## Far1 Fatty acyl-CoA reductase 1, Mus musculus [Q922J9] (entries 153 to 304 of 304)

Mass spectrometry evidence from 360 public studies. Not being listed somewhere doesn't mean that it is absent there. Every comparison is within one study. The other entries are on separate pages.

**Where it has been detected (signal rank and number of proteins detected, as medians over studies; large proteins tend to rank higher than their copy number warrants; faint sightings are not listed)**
  fetal liver HSPCs	rank 2500 of 3800 (1 study)
  cultured microglia	rank 3400 of 7000 (1 study)
  brain	rank 3500 of 7400 (9 studies, middle half 2300 to 4500)
  naive CD8+ T cells	rank 2700 of 4300 (1 study)
  hippocampal neurons	rank 3600 of 7300 (2 studies, 3500 to 3700)
  epididymal white adipose tissue	rank 3400 of 6700 (2 studies, 2900 to 4000)
  proximal colon	rank 3300 of 5900 (1 study)
  peritoneal mast cells	rank 2900 of 4700 (1 study)
  forebrain excitatory neurons	rank 2900 of 4700 (1 study)
  large intestine	rank 3700 of 7300 (1 study)
  lung tumor	rank 2900 of 4400 (1 study)
  peritoneal exudate cells	rank 3000 of 4700 (1 study)
  pancreatic islets	rank 4000 of 8500 (2 studies, 3400 to 4500)
  distal colon	rank 3400 of 6000 (1 study)
  glomerulus	rank 3700 of 7200 (2 studies, 3300 to 4100)
  gonadal adipose tissue	rank 3500 of 6400 (1 study)
  peritoneal macrophages	rank 3700 of 6800 (1 study)
  spinal cord neural stem cells	rank 3300 of 5400 (1 study)
  cortical neurons (Mus musculus with West Nile virus)	rank 3200 of 4800 (1 study)
  subcutaneous white adipose tissue	rank 3800 of 7100 (2 studies, 3600 to 4100)
  cardiac outflow tract	rank 3600 of 6200 (1 study)
  calvarial osteoblasts	rank 3200 of 4800 (1 study)
  pancreatic epithelial cells	rank 3400 of 5400 (1 study)
  brown adipose tissue	rank 3800 of 6300 (2 studies, 3000 to 4700)
  cortex	rank 4000 of 6700 (1 study)
  mast cells	rank 3900 of 6600 (1 study)
  prefrontal cortex	rank 3800 of 6200 (1 study)
  CGR8 cells	rank 3800 of 6000 (1 study)
  lung	rank 4500 of 8400 (5 studies, 3300 to 4700)
  striatum	rank 4400 of 7700 (2 studies)
  hippocampus	rank 4200 of 6800 (7 studies, 3400 to 5200)
  adipose tissue	rank 4100 of 6500 (1 study)
  paw skin	rank 4300 of 6900 (2 studies, 4200 to 4400)
  mini-oocytes	rank 4000 of 6000 (1 study)
  retina	rank 4000 of 5800 (1 study)
  thalamus	rank 5000 of 8800 (1 study)
  liver sinusoidal endothelial cells	rank 4300 of 6500 (1 study)
  liver	rank 5300 of 9700 (2 studies, 4400 to 6200)
  cerebellum	rank 4400 of 6700 (2 studies, 4300 to 4600)
  diaphragm	rank 4200 of 6100 (1 study)
  muscle stem cells	rank 4500 of 6900 (1 study)
  forebrain	rank 4700 of 7600 (1 study)
  round spermatids	rank 4800 of 7000 (1 study)
  thoracic aorta	rank 5100 of 7900 (1 study)
  thymus	rank 5200 of 7900 (2 studies, 5000 to 5400)
  pancreas	rank 5300 of 7900 (1 study)
  testis	rank 6200 of 8900 (2 studies, 4900 to 7400)

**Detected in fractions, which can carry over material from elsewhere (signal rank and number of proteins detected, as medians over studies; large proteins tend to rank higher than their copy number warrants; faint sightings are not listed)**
  bone marrow, membranes	rank 390 of 8500 (1 study)
  J774 macrophages, light membranes	rank 360 of 3100 (1 study)
  brain endothelial cells, extracellular vesicles	rank 490 of 4900 (1 study)
  splenic dendritic cells, intracellular compartment	rank 290 of 1500 (1 study)
  placenta, extracellular vesicles	rank 350 of 1200 (1 study)
  iKras PDAC cells, OOPS organic phase	rank 540 of 2800 (1 study)
  mesothelial cells, membranes	rank 900 of 6000 (1 study)
  E0771 LM2 cells, plasma membrane	rank 750 of 3300 (1 study)
  pluripotent stem cells, chromatin	rank 1000 of 5600 (1 study)
  C2C12 cells, cytoplasm	rank 1200 of 6900 (1 study)
  embryonic stem cells, nucleus	rank 1400 of 6700 (1 study)
  small intestinal epithelial cells, membranes	rank 1500 of 6400 (1 study)
  cerebral cortex, synaptoneurosomes	rank 2300 of 8600 (1 study)

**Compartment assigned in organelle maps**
  peroxisome	kidney, E14TG2a cells

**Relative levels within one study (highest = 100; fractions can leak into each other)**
  MII oocytes 100, late 1-cell embryo 96, late 2-cell embryo 78, morula 65, down to blastocyst 47
  kidney 100, brain 32, liver 28
  stomach 100, bone marrow 52, spleen 38, kidney 34, down to brain 18
  dorsal root ganglion 100, dorsal spinal cord 42, paw skin 40, sciatic nerve 35
  fractions of neural stem cells: nucleus 100, whole 70, cytosol 28
  fractions of 4T1 cells: 2800 g pellet 100, large extracellular vesicles 27, blebbisomes 24, motile vesicles 19, down to small extracellular vesicles 2

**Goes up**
  LPS + IL-4 stimulation vs naive — primary B cells from mouse lymph nodes, activated in culture — 12-fold (n=3)
  activated vs naive — primary B cells from mouse lymph nodes — 6.5-fold (n=3)
  LPS and IL-4 (24 h) vs naive — CD19+ B cells sorted from lymph nodes of adult C57BL/6 mice — 3.7-fold (n=3)
  anti-CD40 (40 h) vs naive — B cells purified from lymph nodes of adult C57BL/6 mice — 2.2-fold (n=3)
  anti-CD40 + IL-4 (40 h) vs naive — B cells purified from lymph nodes of adult C57BL/6 mice — 5-fold (n=3)
  anti-IgM (40 h) vs naive — B cells purified from lymph nodes of adult C57BL/6 mice — 7.9-fold (n=3)
  anti-IgM + anti-CD40 (40 h) vs naive — B cells purified from lymph nodes of adult C57BL/6 mice — 8.3-fold (n=3); this study has 2 more such comparisons
  high-fat diet vs normal chow diet — interscapular brown adipose tissue of mice — 1.8-fold (n=4)
  CD3/CD28 activation for 24 h vs non-stimulated, empty vector — primary CD4+ T cells from mice transduced with an empty vector — 1.7-fold (n=4)
  CD3/CD28 activation for 48 h vs non-stimulated, empty vector — primary CD4+ T cells from mice transduced with an empty vector — 1.8-fold (n=4)
  CD3/CD28 stimulation for 48 h vs not stimulated, Foxk1 knockout — CD8+ T cells from wild-type mice — 4.3-fold (n=4)
  Pex2 knockout vs control — cerebellum of 10-day-old mice — 2-fold (n=5)
  Pex2 knockout vs control — cerebral cortex of 10-day-old mice — 1.9-fold (n=5)
  wild-type C. rodentium-attached cells (6 dpi) vs uninfected — EpCAM+ colonic epithelial cells sorted from distal colon of C57BL/6 mice — 3.2-fold (n=3)
  CRM12 C. rodentium-attached cells (6 dpi) vs uninfected — EpCAM+ colonic epithelial cells sorted from distal colon of C57BL/6 mice — 3.9-fold (n=3)
  CYLD-deficient vs wild-type, day 4 of reprogramming — mouse embryonic fibroblasts and early iPSC colonies during reprogramming with Yamanaka factors — 1.7-fold (n=3)
  48 h of epiblast-like cell induction vs untreated — mouse embryonic stem cells (E14TG2a) differentiated towards epiblast-like cells — 1.5-fold (n=4)
  2iL to serum/LIF for 3 days vs 2iL — mouse E14Tg2a embryonic stem cells — 1.7-fold (n=3)
  day 4 neutrophils vs day 0 progenitors, control cells — neutrophils differentiated from mouse Hoxb8 cells for 4 days vs mouse Hoxb8 cell-derived progenitors, before differentiation — 1.9-fold (n=3)
  wild-type Citrobacter rodentium infection vs uninfected — intestinal epithelial cells isolated from the colon of mice — 2.1-fold (n=2)
  sepsis-associated acute kidney injury vs sepsis without kidney injury, both 24 h after LPS — kidney of adult male C57BL/6 mice — 1.8-fold (n=6)
  ischemia-reperfusion injury vs sham, both on methionine-deprived diet — kidney of male mice — 1.6-fold (n=3)
  CDAHFD vs regular chow — liver of mice — 1.9-fold (n=6)
  CCl4 vs olive oil control — liver of male C57BL/6 mice — 1.9-fold (n=3)
  hepatocyte Tsc1 knockout with RagA GTP vs wild type — livers of adult female mice after 24 h fasting — 1.4-fold (n=4)
  32 °C vs 37 °C, both in 350 mOsm/l medium — quiescent primary lung fibroblasts from mice, grown to confluence in culture — 1.8-fold (n=2)
  IL-4 and IL-33 vs untreated — cultured primary mouse mast cells — 1.7-fold (n=4)
  IgE, IL-4 and IL-33 vs untreated — cultured primary mouse mast cells — 2-fold (n=4)
  24 h activation with anti-CD3/CD28 vs resting, young mice — naive CD4+ T cells purified from spleens of mice — 12-fold (n=3)
  cerulein-induced acute pancreatitis vs sham — pancreas of mice — 3-fold (n=6)
  imiquimod with vehicle gel vs vehicle gel only — back skin of adult mice — 1.6-fold (n=6)
  zygotene vs leptotene spermatocytes — sorted male germ cells from mouse testis — 1.6-fold (n=3)

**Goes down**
  rapamycin vs no rapamycin, both with anti-IgM + anti-CD40 + IL-4 — primary B cells from mouse lymph nodes, activated in culture — 1.5-fold (n=3)
  MYCi361 vs untreated, both activated — primary B cells from mouse lymph nodes — 2.1-fold (n=3)
  quizartinib (24 h) vs untreated — mouse Ba/F3 cells expressing FLT3-ITD with the insertion in the juxtamembrane domain — 4.4-fold (n=4)
  quizartinib (24 h) vs untreated — mouse Ba/F3 cells expressing FLT3-ITD with the insertion in the tyrosine kinase domain — 2.5-fold (n=4)
  midostaurin (100 nM, 24 h) vs untreated — subcellular fractions of mouse Ba/F3 cells expressing FLT3-ITD in the juxtamembrane domain — 2.7-fold (n=4)
  Wnt5a/Wnt5b double knockout vs wild type, both given DSS — blood neutrophils from adult mice with DSS-induced colitis — 2.4-fold (n=3)
  leukemia with homozygous mutant IL7R vs control pro/pre-B cells — sorted CD45-intermediate B220-intermediate IgM-negative pro- and pre-B cell precursors from bone marrow of mice — 1.5-fold (n=3)
  4 weeks vs 1 week of age — brain of C57BL/6J mice — 2.5-fold (n=9)
  ZNG1 mutant vs wild type, both with Beng50 — cultured mouse cells with mutant ZNG1 vs cultured mouse cells with wild-type ZNG1 — 2.6-fold (n=4)
  Usp30 knockout vs wild type, IL-2 maintained — in vitro activated cytotoxic T lymphocytes from mouse, maintained in IL-2 — 2.1-fold (n=4)
  Usp30 knockout vs wild type, both restimulated with anti-CD3 for 4.5 h — in vitro activated cytotoxic T lymphocytes from mouse, maintained in IL-2 — 1.8-fold (n=4)
  Usp30 knockout vs wild type, both restimulated with anti-CD3 for 4.5 h plus cycloheximide — in vitro activated cytotoxic T lymphocytes from mouse, maintained in IL-2 — 1.9-fold (n=4)
  mTOR inhibitor (48 h) vs untreated — mouse E14 embryonic stem cells — 1.8-fold (n=3)
  differentiated enterocyte-like state (Wnt inhibition with IWP-2) vs crypt-like state (Wnt stimulation with CHIR99021) — mini-gut organoids grown from mouse Lgr5+ intestinal stem cells in Matrigel — 9.6-fold (n=3)
  differentiated (Wnt inhibition, IWP-2) vs crypt-like (Wnt stimulation, CHIR99021) — mini-gut organoids grown in Matrigel from mouse Lgr5+ intestinal stem cells — 9.4-fold (n=3)
  unilateral ureteral obstruction vs sham operation — kidney of adult mice — 16-fold (n=5)
  Slc33a1 knockout with empty vector vs Slc33a1 cDNA add-back — Slc33a1 knockout KPK mouse lung cancer cells — 1.8-fold (n=3)
  NPLC0393 vs no NPLC0393, both with CCl4 — liver of male C57BL/6 mice — 1.5-fold (n=3)
  450 mOsm/l medium vs 350 mOsm/l control, both at 37 °C — quiescent primary lung fibroblasts from mice, grown to confluence in culture — 1.4-fold (n=2)
  Neisseria OMVs (50 µg/mL, 24 h) vs PBS — mouse macrophages in culture — 1.7-fold (n=3)
  LPS (100 ng/ml, 24 h) vs untrained — macrophages differentiated in culture from mouse Hoxb8 progenitors with M-CSF — 2.1-fold (n=4)
  poly(I:C) (10 µg/ml, 24 h) vs untrained — macrophages differentiated in culture from mouse Hoxb8 progenitors with M-CSF — 1.8-fold (n=4)
  4F mini-oocytes (day 21) vs in vivo fully grown oocytes — oocyte-like cells (mini-oocytes) induced in culture from mouse embryonic stem cells vs fully grown oocytes collected from ovaries of mice — 6-fold (n=3)
  8F mini-oocytes (day 21) vs in vivo fully grown oocytes — oocyte-like cells (mini-oocytes) induced in culture from mouse embryonic stem cells vs fully grown oocytes collected from ovaries of mice — 3.3-fold (n=3)
  E15.5 vs E14 — neocortex lysate of CD-1 mice — 1.8-fold (n=3)
  E17 vs E15.5 — polysome fraction from neocortex of CD-1 mice — 1.5-fold (n=3)
  valinomycin vs vehicle — mouse NIH-3T3 fibroblasts — quantified only in DMSO control (n=3)
  cycloheximide vs control — mouse NIH/3T3 fibroblasts — 3.9-fold (n=4)
  14-week-old vs 4-week-old females — sciatic nerve of C57BL/6J mice — 5.1-fold (n=3)
  zileuton vs vehicle gel, both with imiquimod — back skin of adult mice — 1.8-fold (n=6)
  cligosiban vs vehicle gel, both with imiquimod — back skin of adult mice — 1.9-fold (n=6)
  anti-IL-17RA antibody vs vehicle gel, both with imiquimod — back skin of adult mice — 1.8-fold (n=6)

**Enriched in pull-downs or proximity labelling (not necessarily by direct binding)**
  FAM134B1/FAM134B2 complex pull-down vs uninduced control — BiCAP GFP-trap pull-downs of FAM134B1-Venus fragment complexes from C2C12 myotubes — 2.1-fold (n=4)
  CD5-OST pull-down vs wild-type control pull-down, not stimulated — Strep-Tactin pull-downs from short-term expanded primary CD4+ T cells of mice — 3.2-fold (n=3)
  CD5-OST pull-down vs wild-type control pull-down, anti-CD3 and anti-CD4 stimulation for 30 s — Strep-Tactin pull-downs from short-term expanded primary CD4+ T cells of mice — 4.7-fold (n=3)
  TUBA4A pull-down vs GFP alone — affinity pull-downs from cultured mouse cells — quantified only in TUBA4A bait (n=8)
  microcystin-LR beads vs empty beads, double knockout cells — microcystin-LR bead pull-downs from mouse embryonic fibroblasts — 2.1-fold (n=3)
  ATG7(2) pull-down vs empty vector pull-down — anti-FLAG pull-downs from Atg7 knockout mouse embryonic fibroblasts — 3.4-fold (n=3)
  TRF2 ChIP vs IgG ChIP — ChIP pull-downs of crosslinked chromatin from mouse R1E embryonic stem cells — 18-fold (n=4)
  KLF5 antibody pull-down vs IgG control — anti-KLF5 and control IgG immunoprecipitations from mouse E14 embryonic stem cells — quantified only in ESC KLF5 (n=3)
  HA-FLAG-CCNF pull-down vs HA-FLAG-TBC1D7 pull-down — anti-HA pull-downs from mouse N2a cells stably expressing HA-FLAG-tagged proteins — 4.3-fold (n=3)
  KLF5 antibody pull-down vs IgG control — anti-KLF5 and control IgG immunoprecipitations from mouse trophoblast stem cells — 8.3-fold (n=3)

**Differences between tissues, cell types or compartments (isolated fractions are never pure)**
  MoVes vs small EVs — extracellular vesicles from mouse 4T1 breast cancer cells — 11-fold higher (n=3)
  MoVes vs large EVs — extracellular vesicles from mouse 4T1 breast cancer cells — 1.6-fold lower (n=3)
  dorsal spinal cord vs dorsal root ganglia — Mus musculus — 2.3-fold lower (n=6)
  kidney vs brain — Mus musculus — 3.4-fold higher (n=2)
  kidney vs brain — Mus musculus — 3.1-fold higher (n=2)
  mesangial cells vs endothelial cells — Mus musculus — 2.8-fold lower (n=5)
  nucleus vs cytosol — mouse neural stem cells — 3.4-fold higher (n=4)
  podocytes vs endothelial cells — Mus musculus — 2.8-fold lower (n=5)
  TIS vs parental cell lysate — Mus musculus T-cell blasts — 2.4-fold lower (n=3)
  exosomes vs parental cell lysate — Mus musculus T-cell blasts — 1.8-fold lower (n=3)
  exosomes vs parental cell lysate — Mus musculus T-cell blasts — 1.5-fold lower (n=3)